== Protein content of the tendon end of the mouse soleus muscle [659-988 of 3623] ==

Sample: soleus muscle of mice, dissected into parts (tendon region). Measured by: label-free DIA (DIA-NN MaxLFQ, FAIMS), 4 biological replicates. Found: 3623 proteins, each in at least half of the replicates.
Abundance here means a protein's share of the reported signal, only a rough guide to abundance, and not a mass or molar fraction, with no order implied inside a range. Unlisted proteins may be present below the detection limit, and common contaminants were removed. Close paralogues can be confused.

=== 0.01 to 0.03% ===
Angiotensin-converting enzyme (Ace) [P09470]; Cytoplasmic aconitate hydratase (Aco1) [P28271]; Actin, gamma-enteric smooth muscle (Actg2) [P63268]; Alpha-adducin (Add1) [Q9QYC0]; Alcohol dehydrogenase class-3 (Adh5) [P28474]; Inactive ADP-ribosyltransferase ARH2 (Adprhl1) [Q8BGK2]; Mitochondrial inner membrane m-AAA protease component AFG3L2 (Afg3l2) [Q8JZQ2]; 1-acyl-sn-glycerol-3-phosphate acyltransferase beta (Agpat2) [Q8K3K7]; Aldose reductase-related protein 2 (Akr1b8) [P45377]; Cytosolic 10-formyltetrahydrofolate dehydrogenase (Aldh1l1) [Q8R0Y6]; Aldehyde dehydrogenase family 3 member A2 (Aldh3a2) [P47740]; 4-trimethylaminobutyraldehyde dehydrogenase (Aldh9a1) [Q9JLJ2]; Angiopoietin-related protein 7 (Angptl7) [Q8R1Q3].
Ankyrin-1 (Ank1) [Q02357]; Ankyrin repeat domain-containing protein 2 (Ankrd2) [Q9WV06]; Annexin A7 (Anxa7) [Q07076]; Acylamino-acid-releasing enzyme (Apeh) [Q8R146]; Adipocyte plasma membrane-associated protein (Apmap) [Q9D7N9]; Apolipoprotein E (Apoe) [P08226]; Beta-2-glycoprotein 1 (Apoh) [Q01339]; MICOS complex subunit Mic27 (Apool) [Q78IK4]; PRA1 family protein 3 (Arl6ip5) [Q8R5J9]; ADP-ribosylation factor-like protein 8A (Arl8a) [Q8VEH3]; Actin-related protein 2/3 complex subunit 3 (Arpc3) [Q9JM76]; Aspartyl/asparaginyl beta-hydroxylase (Asph) [Q8BSY0]; Bifunctional purine biosynthesis protein ATIC (Atic) [Q9CWJ9].
Atlastin-3 (Atl3) [Q91YH5]; Sodium/potassium-transporting ATPase subunit alpha-2 (Atp1a2) [Q6PIE5]; V-type proton ATPase catalytic subunit A (Atp6v1a) [P50516]; Barrier-to-autointegration factor (Banf1) [O54962]; B-cell receptor-associated protein 31 (Bcap31) [Q61335]; Branched-chain-amino-acid aminotransferase, mitochondrial (Bcat2) [O35855]; Myc box-dependent-interacting protein 1 (Bin1) [O08539]; Voltage-dependent calcium channel subunit alpha-2/delta-1 (Cacna2d1) [O08532]; Adenylyl cyclase-associated protein 2 (Cap2) [Q9CYT6]; Macrophage-capping protein (Capg) [P24452]; F-actin-capping protein subunit beta (Capzb) [P47757]; Calpastatin (Cast) [P51125]; Caveolin-2 (Cav2) [Q9WVC3].
Carbonyl reductase [NADPH] 1 (Cbr1) [P48758]; T-complex protein 1 subunit beta (Cct2) [P80314]; T-complex protein 1 subunit gamma (Cct3) [P80318]; T-complex protein 1 subunit epsilon (Cct5) [P80316]; T-complex protein 1 subunit eta (Cct7) [P80313]; CD9 antigen (Cd9) [P40240]; Hsp90 co-chaperone Cdc37 (Cdc37) [Q61081]; Centromere protein V (Cenpv) [Q9CXS4]; Cofilin-1 (Cfl1) [P18760]; Cartilage intermediate layer protein 1 (Cilp) [Q66K08]; 2',3'-cyclic-nucleotide 3'-phosphodiesterase (Cnp) [P16330]; Collagen alpha-1(III) chain (Col3a1) [P08121]; Coatomer subunit gamma-1 (Copg1) [Q9QZE5].
Atypical kinase COQ8A, mitochondrial (Coq8a) [Q60936]; Coronin-1C (Coro1c) [Q9WUM4]; Coactosin-like protein (Cotl1) [Q9CQI6]; Cytochrome c oxidase subunit 7C, mitochondrial (Cox7c) [P17665]; Carboxypeptidase Q (Cpq) [Q9WVJ3]; Carnitine O-palmitoyltransferase 2, mitochondrial (Cpt2) [P52825]; Cysteine-rich protein 1 (Crip1) [P63254]; Cysteine-rich protein 2 (Crip2) [Q9DCT8]; Cullin-5 (Cul5) [Q9D5V5]; Cytochrome b5 type B (Cyb5b) [Q9CQX2]; Cytochrome P450 2E1 (Cyp2e1) [Q05421]; Dystroglycan 1 (Dag1) [Q62165]; Aspartate--tRNA ligase, cytoplasmic (Dars1) [Q922B2].
ATP-dependent RNA helicase DDX1 (Ddx1) [Q91VR5]; Probable ATP-dependent RNA helicase DDX5 (Ddx5) [Q61656]; ATP-dependent RNA helicase A (Dhx9) [O70133]; Dipeptidyl peptidase 4 (Dpp4) [P28843]; Dermatopontin (Dpt) [Q9QZZ6]; Ethylmalonyl-CoA decarboxylase (Echdc1) [Q9D9V3]; Enoyl-CoA delta isomerase 2 (Eci2) [Q9WUR2]; Eukaryotic translation initiation factor 3 subunit A (Eif3a) [P23116]; Eukaryotic translation initiation factor 3 subunit G (Eif3g) [Q9Z1D1]; Eukaryotic translation initiation factor 3 subunit J-A (Eif3j1/Eif3j2) [Q3UGC7]; Ectonucleotide pyrophosphatase/phosphodiesterase family member 1 (Enpp1) [P06802]; Ectonucleoside triphosphate diphosphohydrolase 1 (Entpd1) [P55772]; Bifunctional glutamate/proline--tRNA ligase (Eprs1) [Q8CGC7].
Endoplasmic reticulum resident protein 44 (Erp44) [Q9D1Q6]; Prothrombin (F2) [P19221]; Fumarylacetoacetase (Fah) [P35505]; Ubiquitin-like FUBI-ribosomal protein eS30 fusion protein (Fau) [P62862]; Peptidyl-prolyl cis-trans isomerase FKBP3 (Fkbp3) [Q62446]; Flotillin-2 (Flot2) [Q60634]; Glucose-6-phosphate 1-dehydrogenase X (G6pdx) [Q00612]; Neutral alpha-glucosidase AB (Ganab) [Q8BHN3]; Glyoxalase domain-containing protein 4 (Glod4) [Q9CPV4]; Glutaredoxin-3 (Glrx3) [Q9CQM9]; Glutamine synthetase (Glul) [P15105]; Glia maturation factor beta (Gmfb) [Q9CQI3]; Mannose-1-phosphate guanylyltransferase catalytic subunit beta (Gmppb) [Q8BTZ7].
Glycerol-3-phosphate dehydrogenase, mitochondrial (Gpd2) [Q64521]; COP9 signalosome complex subunit 1 (Gps1) [Q99LD4]; Glyoxylate reductase/hydroxypyruvate reductase (Grhpr) [Q91Z53]; Glutathione reductase, mitochondrial (Gsr) [P47791]; Glutathione S-transferase A4 (Gsta4) [P24472]; Glutathione S-transferase kappa 1 (Gstk1) [Q9DCM2]; Glutathione S-transferase Mu 7 (Gstm7) [Q80W21]; Glutathione S-transferase theta-1 (Gstt1) [Q64471]; Glycogen [starch] synthase, muscle (Gys1) [Q9Z1E4]; H2B.U histone 2 (H2bu2) [Q9D2U9]; Hydroxyacylglutathione hydrolase, mitochondrial (Hagh) [Q99KB8]; Hepatoma-derived growth factor-related protein 3 (Hdgfl3) [Q9JMG7]; High mobility group protein HMG-I/HMG-Y (Hmga1) [P17095].
High mobility group protein B2 (Hmgb2) [P30681]; Heterogeneous nuclear ribonucleoprotein A1 (Hnrnpa1) [P49312]; Heterogeneous nuclear ribonucleoprotein D0 (Hnrnpd) [Q60668]; Heterogeneous nuclear ribonucleoprotein M (Hnrnpm) [Q9D0E1]; Very-long-chain 3-oxoacyl-CoA reductase (Hsd17b12) [O70503]; Hydroxysteroid dehydrogenase-like protein 2 (Hsdl2) [Q2TPA8]; Heat shock-related 70 kDa protein 2 (Hspa2) [P17156]; Heat shock 70 kDa protein 4 (Hspa4) [Q61316]; Heat shock protein beta-7 (Hspb7) [P35385]; Basement membrane-specific heparan sulfate proteoglycan core protein (Hspg2) [Q05793]; Interleukin-1 receptor accessory protein (Il1rap) [Q61730]; Integrin alpha-7 (Itga7) [Q61738]; Integrin alpha-V (Itgav) [P43406].
Inter-alpha-trypsin inhibitor heavy chain H2 (Itih2) [Q61703]; Inter alpha-trypsin inhibitor, heavy chain 4 (Itih4) [A6X935]; Junctional sarcoplasmic reticulum protein 1 (Jsrp1) [Q3MI48]; KH domain-containing, RNA-binding, signal transduction-associated protein 1 (Khdrbs1) [Q60749]; Far upstream element-binding protein 2 (Khsrp) [Q3U0V1]; Kelch-like protein 40 (Klhl40) [Q9D783]; Importin subunit alpha-4 (Kpna3) [O35344]; Laminin subunit beta-1 (Lamb1) [P02469]; Galectin-3 (Lgals3) [P16110]; Prolow-density lipoprotein receptor-related protein 1 (Lrp1) [Q91ZX7]; Alpha-2-macroglobulin receptor-associated protein (Lrpap1) [P55302]; Cation-dependent mannose-6-phosphate receptor (M6pr) [P24668]; ADP-ribose glycohydrolase MACROD1 (Macrod1) [Q922B1].
Mesencephalic astrocyte-derived neurotrophic factor (Manf) [Q9CXI5]; Mitogen-activated protein kinase 1 (Mapk1) [P63085]; Mitogen-activated protein kinase 3 (Mapk3) [Q63844]; Microtubule-associated protein RP/EB family member 1 (Mapre1) [Q61166]; Methylcrotonoyl-CoA carboxylase beta chain, mitochondrial (Mccc2) [Q3ULD5]; Calcium uniporter protein, mitochondrial (Mcu) [Q3UMR5]; Histone-lysine N-methyltransferase MECOM (Mecom) [P14404]; Methylmalonyl-CoA mutase, mitochondrial (Mmut) [P16332]; 3-mercaptopyruvate sulfurtransferase (Mpst) [Q99J99]; Macrophage mannose receptor 1 (Mrc1) [Q61830]; Protein LYRIC (Mtdh) [Q80WJ7]; C-1-tetrahydrofolate synthase, cytoplasmic (Mthfd1) [Q922D8]; Myotrophin (Mtpn) [P62774].
Myosin-10 (Myh10) [Q61879]; Myosin regulatory light polypeptide 9 (Myl9) [Q9CQ19]; Unconventional myosin-Id (Myo1d) [Q5SYD0]; Nucleosome assembly protein 1-like 4 (Nap1l4) [Q78ZA7]; ATP-dependent (S)-NAD(P)H-hydrate dehydratase (Naxd) [Q9CZ42]; NADH dehydrogenase [ubiquinone] 1 alpha subcomplex subunit 10, mitochondrial (Ndufa10) [Q99LC3]; NADH dehydrogenase [ubiquinone] 1 alpha subcomplex subunit 12 (Ndufa12) [Q7TMF3]; NADH dehydrogenase [ubiquinone] 1 alpha subcomplex subunit 6 (Ndufa6) [Q9CQZ5]; NADH dehydrogenase [ubiquinone] 1 beta subcomplex subunit 8, mitochondrial (Ndufb8) [Q9D6J5]; NADH dehydrogenase [ubiquinone] iron-sulfur protein 2, mitochondrial (Ndufs2) [Q91WD5]; NADH dehydrogenase [ubiquinone] iron-sulfur protein 3, mitochondrial (Ndufs3) [Q9DCT2]; NADH dehydrogenase [ubiquinone] iron-sulfur protein 5 (Ndufs5) [Q99LY9]; E3 ubiquitin-protein ligase NEDD4 (Nedd4) [P46935].
Neurofilament light polypeptide (Nefl) [P08551]; Nuclear factor 1 B-type (Nfib) [P97863]; Omega-amidase NIT2 (Nit2) [Q9JHW2]; Nucleoside diphosphate kinase A (Nme1) [P15532]; NAD(P)H dehydrogenase [quinone] 1 (Nqo1) [Q64669]; Nebulin-related-anchoring protein (Nrap) [Q80XB4]; Dynamin-like GTPase OPA1, mitochondrial (Opa1) [P58281]; Serine/threonine-protein kinase OSR1 (Oxsr1) [Q6P9R2]; Proliferation-associated protein 2G4 (Pa2g4) [P50580]; Propionyl-CoA carboxylase beta chain, mitochondrial (Pccb) [Q99MN9]; Programmed cell death 6-interacting protein (Pdcd6ip) [Q9WU78]; [Pyruvate dehydrogenase (acetyl-transferring)] kinase isozyme 2, mitochondrial (Pdk2) [Q9JK42]; PDZ and LIM domain protein 7 (Pdlim7) [Q3TJD7].
Prefoldin subunit 2 (Pfdn2) [O70591]; Phosphoglycerate mutase 1 (Pgam1) [Q9DBJ1]; Plastin-3 (Pls3) [Q99K51]; Purine nucleoside phosphorylase (Pnp) [P23492]; Podocalyxin (Podxl) [Q9R0M4]; Peptidyl-prolyl cis-trans isomerase D (Ppid) [Q9CR16]; Serine/threonine-protein phosphatase PP1-beta catalytic subunit (Ppp1cb) [P62141]; Protein phosphatase 1 regulatory subunit 7 (Ppp1r7) [Q3UM45]; cAMP-dependent protein kinase type II-alpha regulatory subunit (Prkar2a) [P12367]; Pre-mRNA-processing factor 19 (Prpf19) [Q99KP6]; Periaxin (Prx) [O55103]; Proteasome subunit alpha type-3 (Psma3) [O70435]; Proteasome subunit beta type-1 (Psmb1) [O09061].
26S proteasome regulatory subunit 4 (Psmc1) [P62192]; 26S proteasome regulatory subunit 7 (Psmc2) [P46471]; 26S proteasome regulatory subunit 6A (Psmc3) [O88685]; 26S proteasome regulatory subunit 10B (Psmc6) [P62334]; 26S proteasome non-ATPase regulatory subunit 1 (Psmd1) [Q3TXS7]; 26S proteasome non-ATPase regulatory subunit 11 (Psmd11) [Q8BG32]; 26S proteasome non-ATPase regulatory subunit 12 (Psmd12) [Q9D8W5]; 26S proteasome non-ATPase regulatory subunit 3 (Psmd3) [P14685]; Prostaglandin E synthase 3 (Ptges3) [Q9R0Q7]; Prostacyclin synthase (Ptgis) [O35074]; Glycogen phosphorylase, brain form (Pygb) [Q8CI94]; KH domain-containing RNA-binding protein QKI (Qki) [Q9QYS9]; Ras-related protein Rab-14 (Rab14) [Q91V41].
Ras-related protein Rab-18 (Rab18) [P35293]; UV excision repair protein RAD23 homolog B (Rad23b) [P54728]; Ras-related protein Ral-B (Ralb) [Q9JIW9]; Radixin (Rdx) [P26043]; GTP-binding protein Rheb (Rheb) [Q921J2]; Large ribosomal subunit protein uL16 (Rpl10) [Q6ZWV3]; Large ribosomal subunit protein uL1 (Rpl10a) [P53026]; Large ribosomal subunit protein eL20 (Rpl18a) [P62717]; Large ribosomal subunit protein eL33 (Rpl35a) [O55142]; Large ribosomal subunit protein eL43 (Rpl37a) [P61514]; Large ribosomal subunit protein eL38 (Rpl38) [Q9JJI8]; Small ribosomal subunit protein eS10 (Rps10) [P63325]; Small ribosomal subunit protein uS15 (Rps13) [P62301].
Small ribosomal subunit protein uS5 (Rps2) [P25444]; Small ribosomal subunit protein eS27-like (Rps27l) [Q6ZWY3]; Small ribosomal subunit protein uS7 (Rps5) [P97461]; RNA-splicing ligase RtcB homolog (Rtcb) [Q99LF4]; Reticulon-3 (Rtn3) [Q9ES97]; Reticulon-4 (Rtn4) [Q99P72]; Ryanodine receptor 1 (Ryr1) [E9PZQ0]; Acyl-CoA desaturase 1 (Scd1) [P13516]; Protein transport protein Sec31A (Sec31a) [Q3UPL0]; Protein transport protein Sec61 subunit alpha isoform 1 (Sec61a1) [P61620]; Translocation protein SEC62 (Sec62) [Q8BU14]; Septin-11 (Septin11) [Q8C1B7]; Septin-7 (Septin7) [O55131].
Leukocyte elastase inhibitor A (Serpinb1a) [Q9D154]; Plasma protease C1 inhibitor (Serping1) [P97290]; Protein SET (Set) [Q9EQU5]; Splicing factor, proline- and glutamine-rich (Sfpq) [Q8VIJ6]; Sideroflexin-1 (Sfxn1) [Q99JR1]; Sideroflexin-3 (Sfxn3) [Q91V61]; Tricarboxylate transport protein, mitochondrial (Slc25a1) [Q8JZU2]; Mitochondrial carnitine/acylcarnitine carrier protein (Slc25a20) [Q9Z2Z6]; Gamma-synuclein (Sncg) [Q9Z0F7]; Staphylococcal nuclease domain-containing protein 1 (Snd1) [Q78PY7]; Alpha-1-syntrophin (Snta1) [Q61234]; Sorting nexin-2 (Snx2) [Q9CWK8]; Sorting nexin-5 (Snx5) [Q9D8U8].
Sorcin (Sri) [Q6P069]; Serine/arginine-rich splicing factor 4 (Srsf4) [Q8VE97]; Metalloreductase STEAP3 (Steap3) [Q8CI59]; Stress-induced-phosphoprotein 1 (Stip1) [Q60864]; Surfeit locus protein 4 (Surf4) [Q64310]; Heterogeneous nuclear ribonucleoprotein Q (Syncrip) [Q7TMK9]; Synaptophysin-like protein 1 (Sypl1) [O09117]; Transgelin-2 (Tagln2) [Q9WVA4]; Tapasin (Tapbp) [Q9R233]; Tropomodulin-3 (Tmod3) [Q9JHJ0]; Lamina-associated polypeptide 2, isoforms beta/delta/epsilon/gamma (Tmpo) [Q61029]; Torsin-1A-interacting protein 1 (Tor1aip1) [Q921T2]; Tropomyosin alpha-4 chain (Tpm4) [Q6IRU2].
Tubulin polymerization-promoting protein family member 3 (Tppp3) [Q9CRB6]; Translationally-controlled tumor protein (Tpt1) [P63028]; Heat shock protein 75 kDa, mitochondrial (Trap1) [Q9CQN1]; Transcription intermediary factor 1-beta (Trim28) [Q62318]; Tubulin beta-5 chain (Tubb5) [P99024]; Twinfilin-1 (Twf1) [Q91YR1]; Twinfilin-2 (Twf2) [Q9Z0P5]; Thioredoxin domain-containing protein 12 (Txndc12) [Q9CQU0]; Thioredoxin-like protein 1 (Txnl1) [Q8CDN6]; U2 snRNP-associated SURP motif-containing protein (U2surp) [Q6NV83]; Ubiquitin-conjugating enzyme E2 L3 (Ube2l3) [P68037]; Ubiquitin-conjugating enzyme E2 variant 1 (Ube2v1) [Q9CZY3]; UDP-glucose 6-dehydrogenase (Ugdh) [O70475].
UDP-glucose:glycoprotein glucosyltransferase 1 (Uggt1) [Q6P5E4]; Ubiquitin carboxyl-terminal hydrolase 14 (Usp14) [Q9JMA1]; Valine--tRNA ligase (Vars1) [Q9Z1Q9]; Versican core protein (Vcan) [Q62059]; Vitrin (Vit) [Q8VHI5]; Vacuolar protein sorting-associated protein 35 (Vps35) [Q9EQH3]; Xin actin-binding repeat-containing protein 1 (Xirp1) [O70373]; Xin actin-binding repeat-containing protein 2 (Xirp2) [Q4U4S6]; 14-3-3 protein beta/alpha (Ywhab) [Q9CQV8].

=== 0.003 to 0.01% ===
Alpha-1B-glycoprotein (A1bg) [Q19LI2]; Actin-related protein 3 (Actr3) [Q99JY9]; AP-1 complex subunit beta-1 (Ap1b1) [O35643]; Apoptosis inhibitor 5 (Api5) [O35841]; Actin-related protein 2/3 complex subunit 2 (Arpc2) [Q9CVB6]; Bisphosphoglycerate mutase (Bpgm) [P15327]; T-complex protein 1 subunit delta (Cct4) [P80315]; Complement factor H (Cfh) [P06909]; Clathrin light chain A (Clta) [O08585]; COP9 signalosome complex subunit 2 (Cops2) [P61202]; Catenin alpha-1 (Ctnna1) [P26231]; Cytoglobin (Cygb) [Q9CX80]; Disabled homolog 2 (Dab2) [P98078]; D-dopachrome decarboxylase (Ddt) [O35215]; Dehydrogenase/reductase SDR family member 7 (Dhrs7) [Q9CXR1].
DnaJ homolog subfamily B member 4 (Dnajb4) [Q9D832]; Eukaryotic translation initiation factor 3 subunit C (Eif3c) [Q8R1B4]; Eukaryotic translation initiation factor 3 subunit L (Eif3l) [Q8QZY1]; Ferrochelatase, mitochondrial (Fech) [P22315]; RNA-binding protein FXR1 (Fxr1) [Q61584]; Ras GTPase-activating protein-binding protein 2 (G3bp2) [P97379]; ATPase GET3 (Get3) [O54984]; Ganglioside GM2 activator (Gm2a) [Q60648]; Guanine nucleotide-binding protein G(i) subunit alpha-2 (Gnai2) [P08752]; Very-long-chain (3R)-3-hydroxyacyl-CoA dehydratase 1 (Hacd1) [Q9QY80]; Hemopexin (Hpx) [Q91X72]; Estradiol 17-beta-dehydrogenase 11 (Hsd17b11) [Q9EQ06]; Serine protease HTRA1 (Htra1) [Q9R118]; Integrin alpha-1 (Itga1) [Q3V3R4]; Lon protease homolog, mitochondrial (Lonp1) [Q8CGK3].
Protein mago nashi homolog (Magoh/Magohb) [P61327]; Myosin-6 (Myh6) [Q02566]; NADH dehydrogenase [ubiquinone] 1 alpha subcomplex subunit 9, mitochondrial (Ndufa9) [Q9DC69]; NADH dehydrogenase [ubiquinone] iron-sulfur protein 8, mitochondrial (Ndufs8) [Q8K3J1]; Non-POU domain-containing octamer-binding protein (Nono) [Q99K48]; Neuroplastin (Nptn) [P97300]; Protein kinase C and casein kinase substrate in neurons protein 2 (Pacsin2) [Q9WVE8]; 14 kDa phosphohistidine phosphatase (Phpt1) [Q9DAK9]; Peptidyl-prolyl cis-trans isomerase F, mitochondrial (Ppif) [Q99KR7]; Proteasome subunit beta type-4 (Psmb4) [P99026]; 26S proteasome non-ATPase regulatory subunit 2 (Psmd2) [Q8VDM4]; Prostaglandin reductase 2 (Ptgr2) [Q8VDQ1]; Reticulocalbin-1 (Rcn1) [Q05186]; Large ribosomal subunit protein eL24 (Rpl24) [Q8BP67]; Small ribosomal subunit protein uS8 (Rps15a) [P62245].
Septin-2 (Septin2) [P42208]; SERPINE1 mRNA-binding protein 1 (Serbp1) [Q9CY58]; Glia-derived nexin (Serpine2) [Q07235]; Smoothelin-like protein 1 (Smtnl1) [Q99LM3]; Sulfide:quinone oxidoreductase, mitochondrial (Sqor) [Q9R112]; Translocon-associated protein subunit delta (Ssr4) [Q62186]; Syntaxin-12 (Stx12) [Q9ER00]; Small ubiquitin-related modifier 1 (Sumo1) [P63166]; Synaptopodin 2-like protein (Synpo2l) [Q8BWB1]; Mitochondrial import inner membrane translocase subunit TIM44 (Timm44) [O35857]; Mitochondrial import inner membrane translocase subunit Tim9 (Timm9) [Q9WV98]; Metalloproteinase inhibitor 2 (Timp2) [P25785]; Tensin-3 (Tns3) [Q5SSZ5]; Regulator of nonsense transcripts 1 (Upf1) [Q9EPU0]; von Willebrand factor A domain-containing protein 5A (Vwa5a) [Q99KC8].
Tryptophan--tRNA ligase, cytoplasmic (Wars1) [P32921].